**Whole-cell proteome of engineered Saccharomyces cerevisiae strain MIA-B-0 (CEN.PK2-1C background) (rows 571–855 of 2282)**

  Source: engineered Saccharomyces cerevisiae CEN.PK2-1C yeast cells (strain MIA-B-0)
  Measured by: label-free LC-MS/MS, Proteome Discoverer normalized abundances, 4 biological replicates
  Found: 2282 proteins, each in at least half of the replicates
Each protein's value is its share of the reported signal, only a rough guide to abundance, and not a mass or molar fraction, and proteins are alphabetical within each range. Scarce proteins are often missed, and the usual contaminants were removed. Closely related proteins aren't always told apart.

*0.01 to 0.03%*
  tRNA(Thr) (cytosine(32)-N(3))-methyltransferase (ABP140)
  Homocitrate dehydratase, mitochondrial (ACO2)
  Acyl carrier protein, mitochondrial (ACP1)
  NADP-dependent alcohol dehydrogenase 6 (ADH6)
  Probable oxidoreductase AIM17 (AIM17)
  Probable electron transfer flavoprotein subunit alpha, mitochondrial (AIM45)
  Actin-interacting protein 1 (AIP1)
  Aldehyde dehydrogenase 5, mitochondrial (ALD5)
  D-arabinono-1,4-lactone oxidase (ALO1)
  Aspartyl aminopeptidase 4 (APE4)
  D-arabinose 1-dehydrogenase (ARA2)
  Actin-related protein 2/3 complex subunit 5 (ARC15)
  Actin-related protein 2/3 complex subunit 2 (ARC35)
  N-terminal acetyltransferase A complex catalytic subunit ARD1 (ARD1)
  Pentafunctional AROM polypeptide (ARO1)
  Actin-related protein 2 (ARP2)
  Asparagine synthetase [glutamine-hydrolyzing] 2 (ASN2)
  ATP synthase subunit delta, mitochondrial (ATP16)
  ATP synthase subunit K, mitochondrial (ATP19)
  Copper chaperone ATX1 (ATX1)
  Probable kynurenine--oxoglutarate transaminase BNA3 (BNA3)
  Nicotinate-nucleotide pyrophosphorylase [carboxylating] (BNA6)
  Protein CAJ1 (CAJ1)
  F-actin-capping protein subunit alpha (CAP1)
  H/ACA ribonucleoprotein complex subunit CBF5 (CBF5)
  NADH-cytochrome b5 reductase 1 (CBR1)
  Cytochrome c peroxidase, mitochondrial (CCP1)
  T-complex protein 1 subunit zeta (CCT6)
  T-complex protein 1 subunit eta (CCT7)
  Cell division control protein 10 (CDC10)
  Cell division control protein 12 (CDC12)
  Cyclin-dependent kinase 1 (CDC28)
  Cell division control protein 3 (CDC3)
  Probable electron transfer flavoprotein subunit beta (CIR1)
  Coatomer subunit alpha (COP1)
  Peptidyl-prolyl cis-trans isomerase D (CPR5)
  Carboxypeptidase S (CPS1)
  Mitochondrial carnitine carrier (CRC1)
  Congo red hypersensitive protein 1 (CRH1)
  Exportin-1 (CRM1)
  Cruciform DNA-recognizing protein 1 (CRP1)
  Ubiquitin-binding protein CUE5 (CUE5)
  Cytochrome c isoform 1 (CYC1)
  DASH complex subunit DAD3 (DAD3)
  D-lactate dehydrogenase [cytochrome] 1, mitochondrial (DLD1)
  D-2-hydroxyglutarate--pyruvate transhydrogenase DLD2 (DLD2)
  D-2-hydroxyglutarate--pyruvate transhydrogenase DLD3 (DLD3)
  Deoxyuridine 5'-triphosphate nucleotidohydrolase (DUT1)
  Deoxyhypusine synthase (DYS1)
  Putative glucokinase-2 (EMI2)
  Sterol-4-alpha-carboxylate 3-dehydrogenase ERG26, decarboxylating (ERG26)
  Enolase-related protein 1 (ERR1)
  Peptidyl-prolyl cis-trans isomerase ESS1 (ESS1)
  Glucan 1,3-beta-glucosidase I/II (EXG1)
  Fructose-1,6-bisphosphatase (FBP1)
  Formate dehydrogenase 1 (FDH1)
  Protein FMP52, mitochondrial (FMP52)
  Fumarate reductase 1 (FRD1)
  Sideroflexin FSF1 (FSF1)
  Glutamate decarboxylase (GAD1)
  H/ACA ribonucleoprotein complex subunit GAR1 (GAR1)
  Serine/arginine (SR)-type shuttling mRNA binding protein GBP2 (GBP2)
  Glycogen debranching enzyme (GDB1)
  Rab GDP-dissociation inhibitor (GDI1)
  ADP-ribosylation factor-binding protein GGA1 (GGA1)
  Mitochondrial GTP/GDP carrier protein 1 (GGC1)
  Glutamine synthetase (GLN1)
  Glutamate synthase [NADH] (GLT1)
  6-phosphogluconate dehydrogenase, decarboxylating 2 (GND2)
  Guanine nucleotide-binding protein alpha-1 subunit (GPA1)
  Glycerol-1-phosphate phosphohydrolase 2 (GPP2)
  Monothiol glutaredoxin-3 (GRX3)
  Glutaredoxin-8 (GRX8)
  Glucose-signaling factor 2 (GSF2)
  Glycogen [starch] synthase isoform 2 (GSY2)
  Elongation factor 3B (HEF3)
  Delta-aminolevulinic acid dehydratase (HEM2)
  Fatty aldehyde dehydrogenase HFD1 (HFD1)
  Histidinol-phosphate aminotransferase (HIS5)
  Imidazole glycerol phosphate synthase hisHF (HIS7)
  Protein HMF1 (HMF1)
  High mobility group protein 1 (HMO1)
  Aspartokinase (HOM3)
  Hypoxanthine-guanine phosphoribosyltransferase (HPT1)
  Nuclear polyadenylated RNA-binding protein 4 (HRP1)
  Histidine--tRNA ligase, mitochondrial (HTS1)
  Probable glucose transporter HXT5 (HXT5)
  Isopentenyl-diphosphate delta-isomerase (IDI1)
  Inosine-5'-monophosphate dehydrogenase 4 (IMD4)
  Inositol-3-phosphate synthase (INO1)
  Benzil reductase ((S)-benzoin forming) IRC24 (IRC24)
  Protein ISD11 (ISD11)
  La protein homolog (LHP1)
  Deoxyhypusine hydroxylase (LIA1)
  LAS seventeen-binding protein 3 (LSB3)
  LSM complex subunit LSM4 (LSM4)
  LSM complex subunit LSM6 (LSM6)
  Homocitrate synthase, cytosolic isozyme (LYS20)
  Homocitrate synthase, mitochondrial (LYS21)
  Homoaconitase, mitochondrial (LYS4)
  Mitochondrial acidic protein MAM33 (MAM33)
  Mitochondrial-processing peptidase subunit alpha (MAS2)
  Metacaspase-1 (MCA1)
  Signal transduction protein MDG1 (MDG1)
  DnaJ homolog 1, mitochondrial (MDJ1)
  Elongation factor G, mitochondrial (MEF1)
  Methionine--tRNA ligase, cytoplasmic (MES1)
  3'(2'),5'-bisphosphate nucleotidase (MET22)
  Sulfate adenylyltransferase (MET3)
  Sulfite reductase [NADPH] subunit beta (MET5)
  C-1-tetrahydrofolate synthase, mitochondrial (MIS1)
  Protein MRH1 (MRH1)
  Maintenance of telomere capping protein 1 (MTC1)
  Methylenetetrahydrofolate dehydrogenase [NAD(+)] (MTD1)
  Myosin-5 (MYO5)
  Non-classical export protein 2 (NCE102)
  Multisite-specific tRNA:(cytosine-C(5))-methyltransferase (NCL1)
  NADPH--cytochrome P450 reductase (NCP1)
  Cysteine desulfurase, mitochondrial (NFS1)
  Non-histone chromosomal protein 6A (NHP6A)
  Non-histone chromosomal protein 6B (NHP6B)
  Eukaryotic translation initiation factor 3 subunit C (NIP1)
  Omega-amidase NIT3 (NIT3)
  H/ACA ribonucleoprotein complex subunit NOP10 (NOP10)
  25S rRNA (cytosine(2870)-C(5))-methyltransferase (NOP2)
  Nitrogen permease reactivator protein (NPR1)
  Nicotinate phosphoribosyltransferase (NPT1)
  Nucleoporin NSP1 (NSP1)
  Cytosolic neutral trehalase (NTH1)
  Nuclear GTP-binding protein NUG1 (NUG1)
  Nucleoporin NUP2 (NUP2)
  Nucleoporin NUP57 (NUP57)
  Protein PAR32 (PAR32)
  PAB1-binding protein 1 (PBP1)
  Oxalate--CoA ligase (PCS60)
  Pyridoxamine 5'-phosphate oxidase (PDX3)
  Lysophospholipase 1 (PLB1)
  FACT complex subunit POB3 (POB3)
  Proliferating cell nuclear antigen (POL30)
  Carboxypeptidase Y (PRC1)
  Proteasome subunit beta type-4 (PRE1)
  Probable proteasome subunit alpha type-7 (PRE10)
  Proteasome subunit beta type-1 (PRE3)
  Proteasome subunit beta type-7 (PRE4)
  Eukaryotic translation initiation factor 3 subunit B (PRT1)
  Protein phosphatase 2C homolog 2 (PTC2)
  Peptidyl-tRNA hydrolase 2 (PTH2)
  Polyol phosphate phosphatase PYP1 (PYP1)
  Cytochrome b-c1 complex subunit 10, mitochondrial (QCR10)
  UDP-N-acetylglucosamine pyrophosphorylase (QRI1)
  UV excision repair protein RAD23 (RAD23)
  Ras-like protein 2 (RAS2)
  Regulation of enolase protein 1 (REE1)
  Partitioning protein REP2 (REP2)
  Coatomer subunit delta (RET2)
  Replication factor A protein 1 (RFA1)
  Protein RFS1 (RFS1)
  Respiratory growth induced protein 1 (RGI1)
  GTP-binding protein RHO3 (RHO3)
  Translation initiation factor RLI1 (RLI1)
  Ran GTPase-activating protein 1 (RNA1)
  [PIN+] prion protein RNQ1 (RNQ1)
  DNA-directed RNA polymerase I subunit RPA190 (RPA190)
  DNA-directed RNA polymerases I and III subunit RPAC1 (RPC40)
  Large ribosomal subunit protein eL13B (RPL13B)
  Large ribosomal subunit protein eL15A (RPL15A)
  Large ribosomal subunit protein uL13A (RPL16A)
  Large ribosomal subunit protein uL22B (RPL17B)
  Large ribosomal subunit protein eL22A (RPL22A)
  Large ribosomal subunit protein uL24A (RPL26A)
  Large ribosomal subunit protein uL24B (RPL26B)
  Large ribosomal subunit protein eL31A (RPL31A)
  Large ribosomal subunit protein eL33A (RPL33A)
  Large ribosomal subunit protein eL36B (RPL36B)
  Large ribosomal subunit protein eL39 (RPL39)
  Large ribosomal subunit protein eL42A (RPL42A)
  Large ribosomal subunit protein uL4A (RPL4A)
  Large ribosomal subunit protein eL6B (RPL6B)
  Large ribosomal subunit protein uL30B (RPL7B)
  Large ribosomal subunit protein uL6A (RPL9A)
  26S proteasome regulatory subunit RPN10 (RPN10)
  26S proteasome regulatory subunit RPN3 (RPN3)
  26S proteasome regulatory subunit RPN6 (RPN6)
  26S proteasome regulatory subunit RPN7 (RPN7)
  DNA-directed RNA polymerase II subunit RPB1 (RPO21)
  Small ribosomal subunit protein uS2B (RPS0B)
  Small ribosomal subunit protein uS11B (RPS14B)
  Small ribosomal subunit protein eS21B (RPS21B)
  Small ribosomal subunit protein eS26A (RPS26A)
  Small ribosomal subunit protein uS14B (RPS29B)
  Small ribosomal subunit protein eS30B (RPS30B)
  Chromatin structure-remodeling complex protein RSC8 (RSC8)
  Retrograde regulation protein 2 (RTG2)
  Reduced viability upon starvation protein 161 (RVS161)
  Reduced viability upon starvation protein 167 (RVS167)
  Co-chaperone protein SBA1 (SBA1)
  Probable family 17 glucosidase SCW4 (SCW4)
  Succinate dehydrogenase assembly factor 4, mitochondrial (SDH8)
  Protein phosphatase 1 regulatory subunit SDS22 (SDS22)
  Protein SDS24 (SDS24)
  Protein transport protein SEC13 (SEC13)
  Alpha-soluble NSF attachment protein (SEC17)
  Vesicular-fusion protein SEC18 (SEC18)
  Coatomer subunit beta (SEC26)
  Coatomer subunit beta' (SEC27)
  Ras-related protein SEC4 (SEC4)
  D-3-phosphoglycerate dehydrogenase 2 (SER33)
  SED5-binding protein 2 (SFB2)
  Protein arginine N-methyltransferase SFM1 (SFM1)
  Sedoheptulose 1,7-bisphosphatase (SHB17)
  UBX domain-containing protein 1 (SHP1)
  Suppressor of kinetochore protein 1 (SKP1)
  Actin cytoskeleton-regulatory complex protein SLA1 (SLA1)
  Protein SLA2 (SLA2)
  Pyridoxal 5'-phosphate synthase subunit SNZ1 (SNZ1)
  6-phosphogluconolactonase 3 (SOL3)
  Spermidine synthase SPE3 (SPE3)
  Peroxisomal 2,4-dienoyl-CoA reductase SPS19 [(3E)-enoyl-CoA-producing] (SPS19)
  Transcription elongation factor SPT5 (SPT5)
  Adenylyl cyclase-associated protein (SRV2)
  Heat shock protein SSA3 (SSA3)
  Iron-sulfur cluster biogenesis chaperone, mitochondrial (SSQ1)
  Protein transport protein SSS1 (SSS1)
  Invertase 2 (SUC2)
  Eukaryotic translation initiation factor 2 subunit beta (SUI3)
  Ceramide-binding protein SVF1 (SVF1)
  Tricalbin-3 (TCB3)
  Hydroxymethylpyrimidine/phosphomethylpyrimidine kinase THI20 (THI20)
  Thiamine biosynthetic bifunctional enzyme (THI6)
  Homoserine kinase (THR1)
  Eukaryotic translation initiation factor 1A (TIF11)
  Eukaryotic translation initiation factor 3 subunit I (TIF34)
  Eukaryotic translation initiation factor 3 subunit G (TIF35)
  Eukaryotic initiation factor 4F subunit p130 (TIF4632)
  Mitochondrial import inner membrane translocase subunit TIM44 (TIM44)
  Mitochondrial import inner membrane translocase subunit TIM8 (TIM8)
  Translation machinery-associated protein 10 (TMA10)
  Probable circularly permuted 1,3-beta-glucanase YJL171C (TOH1)
  Mitochondrial import receptor subunit TOM22 (TOM22)
  Mitochondrial import receptor subunit TOM40 (TOM40)
  Mitochondrial import receptor subunit TOM5 (TOM5)
  Prolyl 3,4-dihydroxylase TPA1 (TPA1)
  Anthranilate synthase component 1 (TRP2)
  Multifunctional tryptophan biosynthesis protein (TRP3)
  Thiosulfate sulfurtransferase TUM1 (TUM1)
  Tyrosine--tRNA ligase, cytoplasmic (TYS1)
  Ubiquitin-conjugating enzyme E2 1 (UBC1)
  Ubiquitin carboxyl-terminal hydrolase 6 (UBP6)
  Ubiquitin fusion degradation protein 1 (UFD1)
  4-aminobutyrate aminotransferase (UGA1)
  Succinate-semialdehyde dehydrogenase [NADP(+)] (UGA2)
  Dihydroorotate dehydrogenase (fumarate) (URA1)
  Uridylate kinase (URA6)
  CTP synthase 1 (URA7)
  Vacuolar protein 8 (VAC8)
  V-type proton ATPase subunit D (VMA8)
  Vacuolar protein sorting-associated protein 30 (VPS30)
  t-SNARE VTI1 (VTI1)
  Tryptophan--tRNA ligase, cytoplasmic (WRS1)
  Putative mitochondrial carnitine O-acetyltransferase (YAT1)
  Pyridoxal phosphate homeostasis protein (YBL036C)
  Uncharacterized protein YBR085C-A (YBR085C-A)
  Putative carboxymethylenebutenolidase (YDL086W)
  MYG1 protein YER156C (YER156C)
  Ankyrin repeat-containing protein YGL242C (YGL242C)
  Eukaryotic translation initiation factor 2A (YGR054W)
  Prenylated Rab acceptor 1 (YIP3)
  Prefoldin subunit 6 (YKE2)
  Synaptobrevin homolog YKT6 (YKT6)
  Uncharacterized protein YLR179C (YLR179C)
  Uncharacterized protein YLR257W (YLR257W)
  Uncharacterized membrane protein YML131W (YML131W)
  Damage-control phosphatase YMR027W (YMR027W)
  Glucose-6-phosphate 1-epimerase (YMR099C)
  Uncharacterized protein YMR196W (YMR196W)
  Cysteine--tRNA ligase (YNL247W)
  Protein YOP1 (YOP1)
  Uncharacterized protein YOR389W (YOR389W)
  Protein PBDC1 homolog (YPL225W)
  Uncharacterized protein YPR148C (YPR148C)
  GTP-binding protein YPT1 (YPT1)
  GTP-binding protein YPT52 (YPT52)
  Protein YRO2 (YRO2)
  ADP-ribose pyrophosphatase (YSA1)
  Probable quinone oxidoreductase (ZTA1)